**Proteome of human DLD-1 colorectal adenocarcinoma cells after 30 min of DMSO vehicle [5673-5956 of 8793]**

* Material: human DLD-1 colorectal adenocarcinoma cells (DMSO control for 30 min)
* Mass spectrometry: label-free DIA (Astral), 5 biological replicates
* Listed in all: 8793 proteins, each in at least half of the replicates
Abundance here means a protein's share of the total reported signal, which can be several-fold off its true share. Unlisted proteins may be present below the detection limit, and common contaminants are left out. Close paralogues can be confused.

* LRRC41, Leucine-rich repeat-containing protein 41: 7 ppm
* ZCCHC7, Zinc finger CCHC domain-containing protein 7: 7 ppm
* ATF2, Cyclic AMP-dependent transcription factor ATF-2: 7 ppm
* GDE1, Glycerophosphodiester phosphodiesterase 1: 7 ppm
* METTL18, Histidine protein methyltransferase 1 homolog: 7 ppm
* DDX11, ATP-dependent DNA helicase DDX11: 7 ppm
* C9orf40, Uncharacterized protein C9orf40: 6.9 ppm
* CALCOCO1, Calcium-binding and coiled-coil domain-containing protein 1: 6.9 ppm
* BCL9L, B-cell CLL/lymphoma 9-like protein: 6.9 ppm
* TRAF4, TNF receptor-associated factor 4: 6.9 ppm
* ZWINT, Outer kinetochore KNL1 complex subunit ZWINT: 6.9 ppm
* COX11, Cytochrome c oxidase assembly protein COX11, mitochondrial: 6.9 ppm
* DLGAP5, Disks large-associated protein 5: 6.9 ppm
* CEP41, Centrosomal protein of 41 kDa: 6.9 ppm
* RAD17, Cell cycle checkpoint protein RAD17: 6.9 ppm
* PPP1R14C, Protein phosphatase 1 regulatory subunit 14C: 6.9 ppm
* EOGT, EGF domain-specific O-linked N-acetylglucosamine transferase: 6.9 ppm
* CDR2, Cerebellar degeneration-related protein 2: 6.9 ppm
* RPS6KB2, Ribosomal protein S6 kinase beta-2: 6.9 ppm
* SIN3B, Paired amphipathic helix protein Sin3b: 6.9 ppm
* SLC25A19, Mitochondrial thiamine pyrophosphate carrier: 6.9 ppm
* DNA2, DNA replication ATP-dependent helicase/nuclease DNA2: 6.9 ppm
* KCTD9, BTB/POZ domain-containing protein KCTD9: 6.9 ppm
* COQ8A, Atypical kinase COQ8A, mitochondrial: 6.9 ppm
* CIR1, Corepressor interacting with RBPJ 1: 6.9 ppm
* BLOC1S4, Biogenesis of lysosome-related organelles complex 1 subunit 4: 6.9 ppm
* CRB3, Protein crumbs homolog 3: 6.9 ppm
* IBTK, Inhibitor of Bruton tyrosine kinase: 6.9 ppm
* CADM4, Cell adhesion molecule 4: 6.9 ppm
* GATAD1, GATA zinc finger domain-containing protein 1: 6.9 ppm
* TMEM115, Transmembrane protein 115: 6.9 ppm
* ARL5B, ADP-ribosylation factor-like protein 5B: 6.8 ppm
* RINT1, RAD50-interacting protein 1: 6.8 ppm
* QKI, KH domain-containing RNA-binding protein QKI: 6.8 ppm
* EIF5A2, Eukaryotic translation initiation factor 5A-2: 6.8 ppm
* ARHGAP8, Rho GTPase-activating protein 8: 6.8 ppm
* TMEM120B, Transmembrane protein 120B: 6.8 ppm
* GHDC, GH3 domain-containing protein: 6.8 ppm
* SMAP2, Stromal membrane-associated protein 2: 6.8 ppm
* GSTM1, Glutathione S-transferase Mu 1: 6.8 ppm
* PIK3CB, Phosphatidylinositol 4,5-bisphosphate 3-kinase catalytic subunit beta isoform: 6.8 ppm
* TYW5, tRNA wybutosine-synthesizing protein 5: 6.8 ppm
* TMEM51, Transmembrane protein 51: 6.8 ppm
* CDC45, Cell division control protein 45 homolog: 6.8 ppm
* ARFRP1, ADP-ribosylation factor-related protein 1: 6.8 ppm
* ACD, Adrenocortical dysplasia protein homolog: 6.8 ppm
* MTFR1L, Mitochondrial fission regulator 1-like: 6.8 ppm
* ZBTB11, Zinc finger and BTB domain-containing protein 11: 6.8 ppm
* GMIP, GEM-interacting protein: 6.8 ppm
* C1orf50, Uncharacterized protein C1orf50: 6.8 ppm
* MEST, Mesoderm-specific transcript homolog protein: 6.8 ppm
* B3GNT2, N-acetyllactosaminide beta-1,3-N-acetylglucosaminyltransferase 2: 6.8 ppm
* ARSD, Arylsulfatase D: 6.8 ppm
* LAMB3, Laminin subunit beta-3: 6.8 ppm
* PPP4R3B, Serine/threonine-protein phosphatase 4 regulatory subunit 3B: 6.7 ppm
* NCK2, Cytoplasmic protein NCK2: 6.7 ppm
* CWF19L2, CWF19-like protein 2: 6.7 ppm
* TRIM44, Tripartite motif-containing protein 44: 6.7 ppm
* GPS2, G protein pathway suppressor 2: 6.7 ppm
* LAMC2, Laminin subunit gamma-2: 6.7 ppm
* RABL2B, Rab-like protein 2B: 6.7 ppm
* OPA3, Optic atrophy 3 protein: 6.7 ppm
* NCOA3, Nuclear receptor coactivator 3: 6.7 ppm
* BNIP2, BCL2/adenovirus E1B 19 kDa protein-interacting protein 2: 6.7 ppm
* MTM1, Myotubularin: 6.7 ppm
* ARHGAP10, Rho GTPase-activating protein 10: 6.7 ppm
* RUNX2, Runt-related transcription factor 2: 6.7 ppm
* LIPE, Hormone-sensitive lipase: 6.7 ppm
* PIAS2, E3 SUMO-protein ligase PIAS2: 6.7 ppm
* TTPAL, Alpha-tocopherol transfer protein-like: 6.7 ppm
* KIF14, Kinesin-like protein KIF14: 6.7 ppm
* DGKE, Diacylglycerol kinase epsilon: 6.7 ppm
* TAF5L, TAF5-like RNA polymerase II p300/CBP-associated factor-associated factor 65 kDa subunit 5L: 6.7 ppm
* VPS39, Vam6/Vps39-like protein: 6.7 ppm
* DTD2, D-aminoacyl-tRNA deacylase 2: 6.7 ppm
* NDUFAF6, NADH dehydrogenase (ubiquinone) complex I, assembly factor 6: 6.7 ppm
* GLE1, mRNA export factor GLE1: 6.7 ppm
* TAF6L, TAF6-like RNA polymerase II p300/CBP-associated factor-associated factor 65 kDa subunit 6L: 6.7 ppm
* CBX4, E3 SUMO-protein ligase CBX4: 6.7 ppm
* CDCA5, Sororin: 6.7 ppm
* ODF2, Outer dense fiber protein 2: 6.7 ppm
* MSANTD2, Myb/SANT-like DNA-binding domain-containing protein 2: 6.7 ppm
* SETDB1, Histone-lysine N-methyltransferase SETDB1: 6.7 ppm
* MOB2, MOB kinase activator 2: 6.7 ppm
* CGAS, Cyclic GMP-AMP synthase: 6.7 ppm, seen in 3 of 5
* MFF, Mitochondrial fission factor: 6.7 ppm
* AAK1, AP2-associated protein kinase 1: 6.7 ppm
* BIRC5, Baculoviral IAP repeat-containing protein 5: 6.7 ppm
* ADAM15, Disintegrin and metalloproteinase domain-containing protein 15: 6.7 ppm
* FAM98C, Protein FAM98C: 6.7 ppm
* CAV2, Caveolin-2: 6.7 ppm
* DOCK9, Dedicator of cytokinesis protein 9: 6.6 ppm
* USP11, Ubiquitin carboxyl-terminal hydrolase 11: 6.6 ppm
* LMCD1, LIM and cysteine-rich domains protein 1: 6.6 ppm
* PNMA2, Paraneoplastic antigen Ma2: 6.6 ppm
* GAL3ST2, Galactose-3-O-sulfotransferase 2: 6.6 ppm
* MIEF1, Mitochondrial dynamics protein MIEF1: 6.6 ppm
* ACTMAP, Actin maturation protease: 6.6 ppm
* UCKL1, Uridine-cytidine kinase-like 1: 6.6 ppm
* SCML2, Sex comb on midleg-like protein 2: 6.6 ppm
* HEATR6, HEAT repeat-containing protein 6: 6.6 ppm
* IFT22, Intraflagellar transport protein 22 homolog: 6.6 ppm
* PSTPIP2, Proline-serine-threonine phosphatase-interacting protein 2: 6.6 ppm
* WDFY3, WD repeat and FYVE domain-containing protein 3: 6.6 ppm
* NCKIPSD, NCK-interacting protein with SH3 domain: 6.6 ppm
* FIGNL1, Fidgetin-like protein 1: 6.6 ppm
* BRF1, Transcription factor IIIB 90 kDa subunit: 6.6 ppm
* KLHL11, Kelch-like protein 11: 6.6 ppm
* MGA, MAX gene-associated protein: 6.6 ppm
* ANKRD13A, Ankyrin repeat domain-containing protein 13A: 6.6 ppm
* NMES1, Normal mucosa of esophagus-specific gene 1 protein: 6.6 ppm, seen in 4 of 5
* C1GALT1, Glycoprotein-N-acetylgalactosamine 3-beta-galactosyltransferase 1: 6.6 ppm
* DENND6A, Protein DENND6A: 6.6 ppm
* TSC1, Hamartin: 6.6 ppm
* TPRN, Taperin: 6.6 ppm
* SFT2D3, Vesicle transport protein SFT2C: 6.6 ppm
* INPP5K, Inositol polyphosphate 5-phosphatase K: 6.6 ppm
* CEP44, Centrosomal protein of 44 kDa: 6.6 ppm
* SNUPN, Snurportin-1: 6.6 ppm
* PAK6, Serine/threonine-protein kinase PAK 6: 6.6 ppm
* ZNF579, Zinc finger protein 579: 6.6 ppm
* EPHB2, Ephrin type-B receptor 2: 6.6 ppm
* WRAP73, WD repeat-containing protein WRAP73: 6.5 ppm
* PLEKHG3, Pleckstrin homology domain-containing family G member 3: 6.5 ppm
* CMIP, C-Maf-inducing protein: 6.5 ppm
* IFRD2, Interferon-related developmental regulator 2: 6.5 ppm
* CNNM4, Metal transporter CNNM4: 6.5 ppm
* LRP10, Low-density lipoprotein receptor-related protein 10: 6.5 ppm
* CROCC, Rootletin: 6.5 ppm
* SLC38A10, Solute carrier family 38 member 10: 6.5 ppm
* COL5A1, Collagen alpha-1(V) chain: 6.5 ppm, seen in 4 of 5
* ABHD6, Monoacylglycerol lipase ABHD6: 6.5 ppm
* ATP11A, Phospholipid-transporting ATPase IH: 6.5 ppm
* CCDC85C, Coiled-coil domain-containing protein 85C: 6.5 ppm
* MYCBP2, E3 ubiquitin-protein ligase MYCBP2: 6.5 ppm
* DENND2B, DENN domain-containing protein 2B: 6.5 ppm
* AGAP3, Arf-GAP with GTPase, ANK repeat and PH domain-containing protein 3: 6.5 ppm
* ZNG1F, Zinc-regulated GTPase metalloprotein activator 1F: 6.5 ppm
* PRKAB2, 5'-AMP-activated protein kinase subunit beta-2: 6.5 ppm
* TERF2, Telomeric repeat-binding factor 2: 6.5 ppm
* TMEM259, Membralin: 6.5 ppm
* SAMD1, Sterile alpha motif domain-containing protein 1: 6.5 ppm
* MINK1, Misshapen-like kinase 1: 6.5 ppm
* ZNF217, Zinc finger protein 217: 6.4 ppm
* SLC5A3, Sodium/myo-inositol cotransporter: 6.4 ppm
* APPL2, DCC-interacting protein 13-beta: 6.4 ppm
* SECTM1, Secreted and transmembrane protein 1: 6.4 ppm
* ZNF318, Zinc finger protein 318: 6.4 ppm
* DCAF6, DDB1- and CUL4-associated factor 6: 6.4 ppm
* MB21D2, Nucleotidyltransferase MB21D2: 6.4 ppm
* YPEL5, Protein yippee-like 5: 6.4 ppm
* RAI1, Retinoic acid-induced protein 1: 6.4 ppm
* SERPINE1, Plasminogen activator inhibitor 1: 6.4 ppm, seen in 3 of 5
* MELTF, Melanotransferrin: 6.4 ppm
* CARD19, Caspase recruitment domain-containing protein 19: 6.4 ppm
* ARHGAP45, Rho GTPase-activating protein 45: 6.4 ppm
* IFIH1, Interferon-induced helicase C domain-containing protein 1: 6.4 ppm
* EPHX4, Epoxide hydrolase 4: 6.4 ppm
* GALC, Galactocerebrosidase: 6.4 ppm
* PKIG, cAMP-dependent protein kinase inhibitor gamma: 6.4 ppm
* CAAP1, Caspase activity and apoptosis inhibitor 1: 6.4 ppm
* TGFBR3, Transforming growth factor beta receptor type 3: 6.4 ppm
* RPGRIP1L, Protein fantom: 6.4 ppm
* LPCAT3, Lysophospholipid acyltransferase 5: 6.4 ppm
* PRMT6, Protein arginine N-methyltransferase 6: 6.4 ppm
* UGGT2, UDP-glucose:glycoprotein glucosyltransferase 2: 6.4 ppm
* PAXIP1, PAX-interacting protein 1: 6.4 ppm
* SLC30A9, Proton-coupled zinc antiporter SLC30A9, mitochondrial: 6.3 ppm
* RPAIN, RPA-interacting protein: 6.3 ppm
* HAUS4, HAUS augmin-like complex subunit 4: 6.3 ppm
* ADAT2, tRNA-specific adenosine deaminase 2: 6.3 ppm
* MCUB, Calcium uniporter regulatory subunit MCUb, mitochondrial: 6.3 ppm
* AP3M2, AP-3 complex subunit mu-2: 6.3 ppm
* RHOBTB3, Rho-related BTB domain-containing protein 3: 6.3 ppm
* IKBKG, NF-kappa-B essential modulator: 6.3 ppm
* TRMT13, tRNA:m(4)X modification enzyme TRM13 homolog: 6.3 ppm
* EPOP, Elongin BC and Polycomb repressive complex 2-associated protein: 6.3 ppm
* PLEK2, Pleckstrin-2: 6.3 ppm
* ACBD7, Acyl-CoA-binding domain-containing protein 7: 6.3 ppm
* MLXIPL, Carbohydrate-responsive element-binding protein: 6.3 ppm
* CCDC88C, Protein Daple: 6.3 ppm
* WDR45, WD repeat domain phosphoinositide-interacting protein 4: 6.3 ppm
* TRIO, Triple functional domain protein: 6.3 ppm
* NDUFAF5, Arginine-hydroxylase NDUFAF5, mitochondrial: 6.3 ppm
* TTL, Tubulin--tyrosine ligase: 6.3 ppm
* TOPBP1, DNA topoisomerase 2-binding protein 1: 6.3 ppm
* CWC25, Pre-mRNA-splicing factor CWC25 homolog: 6.3 ppm
* ARHGEF28, Rho guanine nucleotide exchange factor 28: 6.3 ppm
* FDX2, Ferredoxin-2, mitochondrial: 6.3 ppm
* TBC1D25, TBC1 domain family member 25: 6.3 ppm
* ZMYND11, Zinc finger MYND domain-containing protein 11: 6.3 ppm
* VLDLR, Very low-density lipoprotein receptor: 6.3 ppm
* HERC5, E3 ISG15--protein ligase HERC5: 6.3 ppm
* NFRKB, Nuclear factor related to kappa-B-binding protein: 6.3 ppm
* PKD2, Polycystin-2: 6.3 ppm
* GMNN, Geminin: 6.3 ppm
* CNOT8, CCR4-NOT transcription complex subunit 8: 6.3 ppm
* CDKN1B, Cyclin-dependent kinase inhibitor 1B: 6.3 ppm
* FIG4, Polyphosphoinositide phosphatase: 6.3 ppm
* PDSS2, All trans-polyprenyl-diphosphate synthase PDSS2: 6.3 ppm
* HIF1AN, Hypoxia-inducible factor 1-alpha inhibitor: 6.3 ppm
* DPYSL3, Dihydropyrimidinase-related protein 3: 6.2 ppm
* LIN52, Protein lin-52 homolog: 6.2 ppm
* OSBPL1A, Oxysterol-binding protein-related protein 1: 6.2 ppm
* TRIM4, E3 ubiquitin-protein ligase TRIM4: 6.2 ppm
* NUFIP1, FMR1-interacting protein NUFIP1: 6.2 ppm
* TCEAL3, Transcription elongation factor A protein-like 3: 6.2 ppm
* DLG5, Disks large homolog 5: 6.2 ppm
* MAP3K5, Mitogen-activated protein kinase kinase kinase 5: 6.2 ppm
* NEBL, Nebulette: 6.2 ppm
* YAE1, Protein YAE1 homolog: 6.2 ppm
* RBCK1, RanBP-type and C3HC4-type zinc finger-containing protein 1: 6.2 ppm
* PPP2R2D, Serine/threonine-protein phosphatase 2A 55 kDa regulatory subunit B delta isoform: 6.2 ppm
* ZFYVE26, Zinc finger FYVE domain-containing protein 26: 6.2 ppm
* MCRS1, Microspherule protein 1: 6.2 ppm
* EVI5, Ecotropic viral integration site 5 protein homolog: 6.2 ppm
* RUSF1, RUS family member 1: 6.2 ppm
* WDR45B, WD repeat domain phosphoinositide-interacting protein 3: 6.2 ppm
* CDK17, Cyclin-dependent kinase 17: 6.2 ppm
* ZNF687, Zinc finger protein 687: 6.2 ppm
* LPGAT1, Acyl-CoA:lysophosphatidylglycerol acyltransferase 1: 6.2 ppm
* FXYD5, FXYD domain-containing ion transport regulator 5: 6.2 ppm
* CLYBL, Citramalyl-CoA lyase, mitochondrial: 6.2 ppm
* PFKFB4, 6-phosphofructo-2-kinase/fructose-2,6-bisphosphatase 4: 6.2 ppm
* GPRC5A, Retinoic acid-induced protein 3: 6.2 ppm
* MINDY3, Ubiquitin carboxyl-terminal hydrolase MINDY-3: 6.2 ppm
* S100A3, Protein S100-A3: 6.1 ppm, seen in 4 of 5
* PHYH, Phytanoyl-CoA dioxygenase, peroxisomal: 6.1 ppm
* CHML, Rab proteins geranylgeranyltransferase component A 2: 6.1 ppm
* FBXO4, F-box only protein 4: 6.1 ppm
* PLEKHA1, Pleckstrin homology domain-containing family A member 1: 6.1 ppm
* PIK3CA, Phosphatidylinositol 4,5-bisphosphate 3-kinase catalytic subunit alpha isoform: 6.1 ppm
* POLR1F, DNA-directed RNA polymerase I subunit RPA43: 6.1 ppm
* SGCB, Beta-sarcoglycan: 6.1 ppm
* NAAA, N-acylethanolamine-hydrolyzing acid amidase: 6.1 ppm
* PNKD, Probable thioesterase PNKD: 6.1 ppm
* PHYKPL, 5-phosphohydroxy-L-lysine phospho-lyase: 6.1 ppm
* CKB, Creatine kinase B-type: 6.1 ppm
* R3HCC1, R3H and coiled-coil domain-containing protein 1: 6.1 ppm
* GZF1, GDNF-inducible zinc finger protein 1: 6.1 ppm
* SEMA4D, Semaphorin-4D: 6.1 ppm
* SLC17A5, Sialin: 6.1 ppm
* INO80C, INO80 complex subunit C: 6.1 ppm
* IFT81, Intraflagellar transport protein 81 homolog: 6.1 ppm
* TLCD4, TLC domain-containing protein 4: 6.1 ppm
* KLHL9, Kelch-like protein 9: 6.1 ppm
* TRAM2, Translocating chain-associated membrane protein 2: 6.1 ppm
* HIRIP3, HIRA-interacting protein 3: 6.1 ppm
* PYROXD1, Pyridine nucleotide-disulfide oxidoreductase domain-containing protein 1: 6 ppm
* RAB3IL1, Guanine nucleotide exchange factor for Rab-3A: 6 ppm
* SPEN, Msx2-interacting protein: 6 ppm
* MADD, MAP kinase-activating death domain protein: 6 ppm
* ATP9B, Probable phospholipid-transporting ATPase IIB: 6 ppm
* PYCARD, Apoptosis-associated speck-like protein containing a CARD: 6 ppm, seen in 3 of 5
* DOCK6, Dedicator of cytokinesis protein 6: 6 ppm
* GSE1, Genetic suppressor element 1: 6 ppm
* PKMYT1, Membrane-associated tyrosine- and threonine-specific cdc2-inhibitory kinase: 6 ppm
* WDTC1, WD and tetratricopeptide repeats protein 1: 6 ppm
* PABIR2, PABIR family member 2: 6 ppm
* ZNF346, Zinc finger protein 346: 6 ppm
* WDR47, WD repeat-containing protein 47: 6 ppm
* EML3, Echinoderm microtubule-associated protein-like 3: 6 ppm
* ULBP2, UL16-binding protein 2: 6 ppm
* SINHCAF, SIN3-HDAC complex-associated factor: 6 ppm
* DNAJB4, DnaJ homolog subfamily B member 4: 6 ppm
* ALG12, Dol-P-Man:Man(7)GlcNAc(2)-PP-Dol alpha-1,6-mannosyltransferase: 6 ppm
* DDHD1, Phospholipase DDHD1: 6 ppm
* ZNF195, Zinc finger protein 195: 6 ppm
* NOS1AP, Carboxyl-terminal PDZ ligand of neuronal nitric oxide synthase protein: 6 ppm
* TNFRSF12A, Tumor necrosis factor receptor superfamily member 12A: 6 ppm
* TRAPPC6A, Trafficking protein particle complex subunit 6A: 6 ppm
* TSPAN13, Tetraspanin-13: 6 ppm
* KBTBD4, Kelch repeat and BTB domain-containing protein 4: 6 ppm
* GORASP1, Golgi reassembly-stacking protein 1: 6 ppm
* SLC27A3, Long-chain fatty acid transport protein 3: 6 ppm
* TMEM223, Transmembrane protein 223: 6 ppm
* FAM234B, Protein FAM234B: 6 ppm
* EFCAB14, EF-hand calcium-binding domain-containing protein 14: 6 ppm
* RP9, Retinitis pigmentosa 9 protein: 6 ppm
* MZT1, Mitotic-spindle organizing protein 1: 5.9 ppm
* ZNFX1, NFX1-type zinc finger-containing protein 1: 5.9 ppm
* TDG, G/T mismatch-specific thymine DNA glycosylase: 5.9 ppm
* LIMCH1, LIM and calponin homology domains-containing protein 1: 5.9 ppm
* UBAP1, Ubiquitin-associated protein 1: 5.9 ppm